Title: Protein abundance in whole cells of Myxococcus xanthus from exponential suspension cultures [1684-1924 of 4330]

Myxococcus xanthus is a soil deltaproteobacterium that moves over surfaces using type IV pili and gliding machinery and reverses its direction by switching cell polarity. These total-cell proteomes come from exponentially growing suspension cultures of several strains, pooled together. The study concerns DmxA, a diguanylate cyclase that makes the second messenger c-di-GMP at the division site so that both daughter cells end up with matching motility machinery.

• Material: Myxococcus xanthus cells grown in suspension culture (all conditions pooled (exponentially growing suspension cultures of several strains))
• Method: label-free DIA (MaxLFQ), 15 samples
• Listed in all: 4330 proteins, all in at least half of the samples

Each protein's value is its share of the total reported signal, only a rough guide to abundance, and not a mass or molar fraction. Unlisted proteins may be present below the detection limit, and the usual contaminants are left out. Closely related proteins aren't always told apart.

Rank	Gene	Description	Abundance (ppm)	Found in
1684	MXAN_2915	Putative adventurous gliding motility protein	74	15/15
1685	murC	UDP-N-acetylmuramate--L-alanine ligase	74	15/15
1686	MXAN_5056	IF-2 protein	74	15/15
1687	MXAN_1404	Teichoic acid biosynthesis protein	74	15/15
1688	MXAN_5885	2-hydroxychromene-2-carboxylate isomerase family protein	74	15/15
1689	MXAN_4562	HAMP domain protein	74	15/15
1690	MXAN_2522	Uncharacterized protein	74	15/15
1691	otsAB	Alpha,alpha-trehalose-phosphate synthase/trehalose-phosphatase	74	15/15
1692	MXAN_1613	Uncharacterized protein	74	15/15
1693	MXAN_3053	Uncharacterized protein	74	15/15
1694	MXAN_0633	DNA-binding protein	74	15/15
1695	MXAN_0742	Uncharacterized protein	74	15/15
1696	ftsY	Signal recognition particle receptor FtsY	74	15/15
1697	MXAN_0761	Thioesterase-like protein	74	15/15
1698	MXAN_5519	Beta-lactamase	74	15/15
1699	htpX	Protease HtpX homolog	74	15/15
1700	asgB	RNA polymerase sigma factor	74	15/15
1701	lpxB	Lipid-A-disaccharide synthase	74	15/15
1702	MXAN_2257	FHA domain protein	74	15/15
1703	MXAN_1302	Lipoprotein	74	15/15
1704	MXAN_3780	Patatin-like phospholipase family protein	74	15/15
1705	MXAN_4530	Polyketide synthase type I	73	15/15
1706	MXAN_6731	Dihydrodipicolinate synthase family protein	73	15/15
1707	MXAN_5973	Uncharacterized protein	73	15/15
1708	MXAN_0822	Putative lipoprotein	73	15/15
1709	MXAN_0112	Acetyltransferase, GNAT family	73	15/15
1710	MXAN_5325	5`-nucleotidase family protein	73	15/15
1711	MXAN_7389	Uncharacterized protein	73	15/15
1712	MXAN_6419	Tetratricopeptide repeat protein	73	15/15
1713	MXAN_4369	Methyltransferase type 11 domain-containing protein	73	15/15
1714	MXAN_6922	Lipoprotein	73	15/15
1715	MXAN_5159	DnaK family protein	73	15/15
1716	MXAN_2696	Desaturase	73	15/15
1717	MXAN_6889	Transcriptional regulator, LuxR family	72	15/15
1718	MXAN_0286	Putative iron-sulfur cluster binding protein	72	15/15
1719	MXAN_5697	Uncharacterized protein	72	15/15
1720	rsmA	Ribosomal RNA small subunit methyltransferase A	72	15/15
1721	MXAN_1984	Zinc ribbon domain-containing protein	72	15/15
1722	MXAN_0441	Putative membrane protein	72	15/15
1723	MXAN_0049	Immunity MXAN-0049 protein domain-containing protein	72	15/15
1724	murG	UDP-N-acetylglucosamine--N-acetylmuramyl-(pentapeptide) pyrophosphoryl-undecaprenol N-acetylglucosamine transferase	72	15/15
1725	tsaD	tRNA N6-adenosine threonylcarbamoyltransferase	72	15/15
1726	MXAN_2649	PilZ domain-containing protein	72	15/15
1727	MXAN_2624	Putative lipoprotein	72	15/15
1728	lolD	Lipoprotein-releasing system ATP-binding protein LolD	72	15/15
1729	MXAN_3746	Oxidoreductase, short chain dehydrogenase/reductase family	72	15/15
1730	MXAN_5408	SbsA Ig-like domain-containing protein	72	15/15
1731	encD	Encapsulin nanocompartment cargo protein EncD	72	15/15
1732	MXAN_3849	Uncharacterized protein	72	15/15
1733	argF	Ornithine carbamoyltransferase	72	15/15
1734	MXAN_2698	Enoyl-CoA hydratase/isomerase family protein	72	15/15
1735	MXAN_2219	Shikimate kinase	72	15/15
1736	lepB	Signal peptidase I	71	15/15
1737	MXAN_0377	Uncharacterized protein	71	15/15
1738	MXAN_4435	Saccharopine dehydrogenase NADP binding domain-containing protein	71	15/15
1739	popC	Subtilisin-like protease PopC	71	15/15
1740	MXAN_4631	Cytokinin riboside 5'-monophosphate phosphoribohydrolase	71	15/15
1741	MXAN_5392	Putative lipoprotein	71	15/15
1742	MXAN_1808	Putative restriction/modification enzyme	71	15/15
1743	MXAN_2262	LAO/AO transport system ATPase	71	15/15
1744	MXAN_7127	FG-GAP repeat protein	71	14/15
1745	MXAN_6015	Histidine kinase	70	15/15
1746	MXAN_4130	WD domain, G-beta repeat protein	70	15/15
1747	udk	Uridine kinase	70	15/15
1748	MXAN_2799	Mechanosensitive ion channel/cyclic nucleotide-binding domain protein	70	15/15
1749	MXAN_2860	DUF885 domain-containing protein	70	15/15
1750	MXAN_6831	Putative lipoprotein	70	15/15
1751	MXAN_5484	Uncharacterized protein	70	15/15
1752	MXAN_3215	ActC	70	15/15
1753	MXAN_1062	Acetyltransferase, GNAT family	70	15/15
1754	MXAN_1262	Receptor family ligand-binding protein	70	15/15
1755	MXAN_2293	Methyltransferase	70	15/15
1756	MXAN_5416	Ferritin	70	15/15
1757	MXAN_4452	ADP-ribosylglycohydrolase family protein	70	15/15
1758	MXAN_6584	NHL repeat protein	69	15/15
1759	MXAN_6964	Histidine kinase	69	15/15
1760	MXAN_5798	Uncharacterized protein	69	15/15
1761	MXAN_2296	O-methyltransferase family protein	69	15/15
1762	MXAN_4728	Outer membrane protein assembly factor BamA	69	15/15
1763	MXAN_5348	M23 peptidase domain protein	69	15/15
1764	MXAN_5796	HAMP domain protein	69	15/15
1765	hemA	Glutamyl-tRNA reductase	69	15/15
1766	MXAN_4976	Outer membrane protein beta-barrel domain-containing protein	69	15/15
1767	MXAN_4719	Glycosyl transferase, group 2 family protein	69	15/15
1768	rfbC	dTDP-4-dehydrorhamnose 3,5-epimerase	69	15/15
1769	MXAN_7356	ATPase, AAA family	69	15/15
1770	MXAN_2837	Putative lipoprotein	69	15/15
1771	MXAN_3387	Uncharacterized protein	69	15/15
1772	MXAN_1973	Cobalamin-independent methionine synthase MetE C-terminal/archaeal domain-containing protein	69	15/15
1773	MXAN_5156	Pesticin C-terminal domain-containing protein	68	15/15
1774	MXAN_5946	Cytochrome c family protein/iron permease, FTR1 family	68	15/15
1775	MXAN_1595	NAD-dependent epimerase/dehydratase domain-containing protein	68	15/15
1776	MXAN_5116	Serine/threonine protein kinase	68	15/15
1777	MXAN_5467	Metallophosphoesterase	68	15/15
1778	MXAN_0195	Sensory box histidine kinase/response regulator	68	15/15
1779	MXAN_6903	Amidinotransferase family protein	68	15/15
1780	frgC	Sigma-54 dependent DNA-binding response regulator FrgC	68	15/15
1781	MXAN_3189	Uncharacterized protein	68	15/15
1782	MXAN_0386	Glyoxalase family protein	68	15/15
1783	MXAN_1330	FHA domain protein	68	15/15
1784	MXAN_3835	Putative lipoprotein	68	15/15
1785	MXAN_2205	Uncharacterized protein	68	15/15
1786	MXAN_5118	Amidohydrolase domain protein	68	15/15
1787	MXAN_2314	Oxidoreductase, zinc-binding dehydrogenase family	68	15/15
1788	MXAN_2434	Uncharacterized protein	68	15/15
1789	surE	5'-nucleotidase SurE	67	15/15
1790	MXAN_2776	Tetratricopeptide repeat protein	67	15/15
1791	MXAN_0080	Exopolyphosphatase	67	15/15
1792	MXAN_0562	Phosphate-selective porin O and P	67	15/15
1793	MXAN_4528	Polyketide synthase	67	15/15
1794	MXAN_3328	Uncharacterized protein	67	15/15
1795	MXAN_7508	R3H domain-containing protein	67	15/15
1796	MXAN_0804	Uncharacterized protein	67	15/15
1797	MXAN_5093	Spermidine synthase	67	15/15
1798	MXAN_4589	PEGA domain-containing protein	67	15/15
1799	MXAN_6784	Glycosyl transferase, group 2 family protein	67	15/15
1800	MXAN_3736	TPR domain protein	66	15/15
1801	MXAN_0390	4-hydroxy-4-methyl-2-oxoglutarate aldolase	66	15/15
1802	MXAN_0670	STAS domain-containing protein	66	15/15
1803	MXAN_4576	Acetyltransferase, GNAT family	66	15/15
1804	MXAN_1510	RNA polymerase sigma-70 region 2 domain-containing protein	66	15/15
1805	MXAN_3513	Uncharacterized protein	66	15/15
1806	MXAN_5593	Enoyl-CoA hydratase/isomerase family protein	66	15/15
1807	MXAN_2037	DUF676 domain-containing protein	66	15/15
1808	MXAN_5876	Uncharacterized protein	66	15/15
1809	pyrD	Dihydroorotate dehydrogenase (quinone)	66	15/15
1810	MXAN_3690	Putative lipoprotein	66	15/15
1811	MXAN_0824	AB hydrolase-1 domain-containing protein	66	15/15
1812	MXAN_6639	Chalcone/stilbene synthase family protein	66	15/15
1813	MXAN_4730	Lipoprotein releasing system, transmembrane protein, LolC/E family	66	15/15
1814	MXAN_4741	MazG family protein	66	15/15
1815	MXAN_3339	ABC transporter, ATP-binding protein	66	15/15
1816	MXAN_0022	Putative lipoprotein	66	15/15
1817	MXAN_2223	Amidohydrolase 3 domain-containing protein	66	15/15
1818	MXAN_4532	Non-ribosomal peptide synthase	66	15/15
1819	cheW	Chemotaxis protein CheW	66	15/15
1820	MXAN_6950	Methyl-accepting chemotaxis protein	66	15/15
1821	MXAN_2608	Proton/peptide symporter family protein	66	15/15
1822	MXAN_1991	Uncharacterized protein	66	15/15
1823	MXAN_0759	Type II/IV secretion system ATPase, TadA family	66	15/15
1824	MXAN_2992	Glycosyl transferase, group 1	66	15/15
1825	relA	GTP pyrophosphokinase	66	15/15
1826	MXAN_2528	PilZ domain-containing protein	65	15/15
1827	ftsA	Cell division protein ftsA	65	15/15
1828	moaDE	Molybdopterin synthase sulfur carrier subunit	65	15/15
1829	ggt	Gamma-glutamyltransferase	65	15/15
1830	MXAN_3474	DnaK family protein	65	15/15
1831	MXAN_4526	Polyketide synthase type I	65	15/15
1832	MXAN_1312	Water stress and hypersensitive response domain-containing protein	65	15/15
1833	MXAN_0359	Type 4 pilus biogenesis operon protein	65	15/15
1834	MXAN_4676	Peptidyl-prolyl cis-trans isomerase	65	15/15
1835	MXAN_1784	ODP domain-containing protein	65	15/15
1836	sufB	FeS assembly protein SufB	65	15/15
1837	MXAN_3384	Putative methyltransferase	64	15/15
1838	MXAN_5815	Putative sporulation initiation inhibitor protein	64	15/15
1839	MXAN_2879	Putative xylulokinase	64	15/15
1840	MXAN_5766	TPR domain protein	64	15/15
1841	MXAN_3134	GAF domain-containing protein	64	15/15
1842	MXAN_7149	non-specific serine/threonine protein kinase	64	15/15
1843	MXAN_1160	Asparaginase family protein	64	15/15
1844	MXAN_0946	JmjC domain protein	64	15/15
1845	MXAN_1177	Uncharacterized protein	64	15/15
1846	apaG	Protein ApaG	64	15/15
1847	MXAN_1604	Putative permease	64	15/15
1848	MXAN_2891	WGR domain protein	64	15/15
1849	MXAN_4432	Putative response regulator/sensor histidine kinase	64	15/15
1850	MXAN_0021	Tetratricopeptide repeat protein	64	15/15
1851	MXAN_5174	Metallo-beta-lactamase domain-containing protein	64	15/15
1852	MXAN_6144	Putative oxygen-dependent FAD-linked oxidoreductase	64	15/15
1853	MXAN_6542	SPFH/band 7 domain protein	64	15/15
1854	MXAN_2561	Fibronectin type III domain protein	64	15/15
1855	MXAN_3273	Peptidase, M19 (Membrane dipeptidase) family	63	15/15
1856	MXAN_0776	von Willebrand factor type A domain protein	63	15/15
1857	MXAN_3625	Circularly permuted type 2 ATP-grasp protein	63	15/15
1858	MXAN_4553	Uncharacterized protein	63	15/15
1859	MXAN_4071	Sensor histidine kinase	63	15/15
1860	MXAN_4912	Uncharacterized protein	63	15/15
1861	MXAN_5715	Response regulator/putative sensor histidine kinase	63	15/15
1862	MXAN_5972	Putative DNA helicase	63	15/15
1863	MXAN_2752	GYF domain-containing protein	63	15/15
1864	MXAN_1267	N-acetyltransferase domain-containing protein	63	15/15
1865	MXAN_2758	Iron-sulfur cluster-binding protein, Rieske family	63	15/15
1866	MXAN_3368	Uncharacterized protein	63	15/15
1867	cobB	NAD-dependent protein deacylase	63	15/15
1868	MXAN_0923	Oxidoreductase, short chain dehydrogenase/reductase family	63	15/15
1869	leuS	Leucine--tRNA ligase	63	15/15
1870	MXAN_5089	DUF1844 domain-containing protein	63	15/15
1871	MXAN_2748	Class II glutamine amidotransferase domain protein	63	15/15
1872	MXAN_3361	ATPase, AAA family	63	15/15
1873	gdhA	Glutamate dehydrogenase	63	15/15
1874	MXAN_7145	ABC transporter, ATP-binding protein	63	15/15
1875	MXAN_3573	Putative lipoprotein	63	15/15
1876	gatA	Glutamyl-tRNA(Gln) amidotransferase subunit A	62	15/15
1877	pstS	Phosphate ABC transporter, periplasmic phosphate-binding protein	62	15/15
1878	MXAN_1157	SUF system FeS assembly protein, NifU family	62	15/15
1879	MXAN_5568	RlmI-like PUA domain-containing protein	62	15/15
1880	difE	Histidine kinase	62	15/15
1881	MXAN_3727	PqqD family protein	62	15/15
1882	MXAN_6192	PIG-L family deacetylase	62	15/15
1883	MXAN_2022	UPF0301 protein MXAN_2022	62	15/15
1884	MXAN_5485	Pectinacetylesterase	62	15/15
1885	ccmC	Heme exporter protein CcmC	62	15/15
1886	MXAN_3751	Aminotransferase, classes I and II	62	15/15
1887	dapF	Diaminopimelate epimerase	62	15/15
1888	pilG	PilG	62	15/15
1889	MXAN_6072	Putative anthranilate synthase, component I	62	15/15
1890	MXAN_6619	non-specific serine/threonine protein kinase	62	15/15
1891	MXAN_5698	Putative ABC transporter, permease protein	62	15/15
1892	MXAN_2438	Type III secretion apparatus protein, YscI/HrpB family	61	15/15
1893	nadK	NAD kinase	61	15/15
1894	MXAN_5464	Thioesterase	61	15/15
1895	MXAN_1105	CRM domain-containing protein	61	15/15
1896	MXAN_2483	Type II DNA topoisomerase, B subunit	61	15/15
1897	MXAN_5970	Peptidase, S8 (Subtilisin) family	61	15/15
1898	MXAN_4177	Yip1 domain-containing protein	61	15/15
1899	tatC	Sec-independent protein translocase protein TatC	61	15/15
1900	mdoG	Glucans biosynthesis protein G	61	15/15
1901	MXAN_1684	YdhG-like domain-containing protein	61	15/15
1902	MXAN_7188	VWFA domain-containing protein	61	15/15
1903	MXAN_5878	Putative dioxygenase	61	15/15
1904	MXAN_7117	N-acetyltransferase domain-containing protein	61	15/15
1905	MXAN_3606	Histidine kinase	61	15/15
1906	MXAN_3454	2-oxo acid dehydrogenase acyltransferase catalytic domain protein	61	15/15
1907	MXAN_0821	TonB family protein	61	15/15
1908	MXAN_1603	Putative non-ribosomal peptide synthetase	61	15/15
1909	dbsD	Thiol:disulfide interchange protein DsbD	61	15/15
1910	MXAN_2359	Glycosyl transferase, group 2 family protein	61	15/15
1911	MXAN_0284	DUF6484 domain-containing protein	61	15/15
1912	MXAN_6460	Conserved domain protein	60	15/15
1913	MXAN_4240	Sigma-54 dependent DNA-binding response regulator	60	15/15
1914	lysA	Diaminopimelate decarboxylase	60	15/15
1915	MXAN_3023	Cytochrome c7-like domain-containing protein	60	15/15
1916	MXAN_4153	Putative lipoprotein	60	15/15
1917	MXAN_0360	Type 4 pilus biogenesis operon protein	60	15/15
1918	MXAN_1599	Putative methyltransferase	60	15/15
1919	MXAN_3956	Putative adenylate cyclase	60	15/15
1920	agmR	Anion-transporting ATPase	60	15/15
1921	MXAN_0720	Histidine kinase	60	15/15
1922	sufS	Cysteine desulfurase	60	15/15
1923	MXAN_3288	Glycerol-3-phosphate 1-O-acyltransferase	60	15/15
1924	MXAN_1034	Conserved domain protein	60	15/15